**Pseudomonas aeruginosa dsbA, Thiol:disulfide interchange protein DsbA**

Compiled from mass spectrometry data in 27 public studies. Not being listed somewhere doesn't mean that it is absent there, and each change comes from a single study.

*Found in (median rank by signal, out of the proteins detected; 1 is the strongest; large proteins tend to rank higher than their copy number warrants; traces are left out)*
pellicle biofilm  #44 of 1800 (1 study)
cultured cells  #280 of 2600 (18 studies, middle half 180 to 570)
intracellular in epithelial cells (Pseudomonas aeruginosa with Homo sapiens)  #690 of 4200 (1 study)
cultured cells (Pseudomonas aeruginosa with Pseudomonas phage phiKZ)  #1000 of 3000 (2 studies, 770 to 1300)
cultured cells (Pseudomonas aeruginosa with Pseudomonas phage WCHPA-P1)  #1600 of 3400 (1 study)

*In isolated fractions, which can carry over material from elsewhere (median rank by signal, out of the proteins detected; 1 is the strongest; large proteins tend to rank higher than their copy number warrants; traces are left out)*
cultured cells, culture medium  #24 of 260 (2 studies, 16 to 31)
cultured cells, membranes  #260 of 3600 (1 study)
cultured cells, soluble fraction  #230 of 2200 (1 study)
cultured cells, extracellular vesicles  #420 of 1800 (1 study)

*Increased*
hydrogen peroxide (2 h) vs untreated 2 h control [Pseudomonas aeruginosa clinical isolate LESB58 grown in cation-adjusted Mueller-Hinton broth]: 2.1-fold (n=4)
6 h vs 1 h of growth [Pseudomonas aeruginosa PA14 liquid cultures]: 1.7-fold (n=4)

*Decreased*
aztreonam (4 h) vs untreated 4 h control [Pseudomonas aeruginosa clinical isolate LESB58 grown in cation-adjusted Mueller-Hinton broth]: 9.4-fold (n=4)
carbenicillin (4 h) vs untreated 4 h control [Pseudomonas aeruginosa clinical isolate LESB58 grown in cation-adjusted Mueller-Hinton broth]: 4.9-fold (n=4)
piperacillin (4 h) vs untreated 4 h control [Pseudomonas aeruginosa clinical isolate LESB58 grown in cation-adjusted Mueller-Hinton broth]: 7.9-fold (n=4)
carbenicillin (4 h) vs untreated 4 h control [Pseudomonas aeruginosa clinical isolate LESlike1 grown in cation-adjusted Mueller-Hinton broth]: 2.2-fold (n=4)
nutrient-replete growth vs 48 h nitrogen starvation [Pseudomonas aeruginosa UCBPP-PA14 cells in MOPS minimal medium]: 2.1-fold (n=4)

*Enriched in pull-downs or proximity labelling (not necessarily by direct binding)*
DXPS-ABP 1 adduct pull-down vs biotin control [pull-downs from Pseudomonas aeruginosa PAO1 lysate with immobilized DXPS-ABP 1 adducts]: 2.3-fold (n=3, technical repeats)

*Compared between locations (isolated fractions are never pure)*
polyphosphate granule-enriched pellet vs whole cell lysate [Pseudomonas aeruginosa UCBPP-PA14 cells grown in minimal medium]: quantified only in Whole lysate (n=2)